Title: GNB4, G protein subunit beta 4, Chlorocebus sabaeus [A0A0D9RKN3]

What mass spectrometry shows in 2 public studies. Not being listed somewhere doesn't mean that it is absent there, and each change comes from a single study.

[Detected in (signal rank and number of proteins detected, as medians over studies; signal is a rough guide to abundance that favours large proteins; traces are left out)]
COS-7 cells — no. 500 of 7900 (1 study)
Vero E6 cells (Chlorocebus sabaeus with Severe acute respiratory syndrome coronavirus 2) — no. 3700 of 6100 (1 study)
Vero E6 cells — no. 4000 of 6100 (1 study)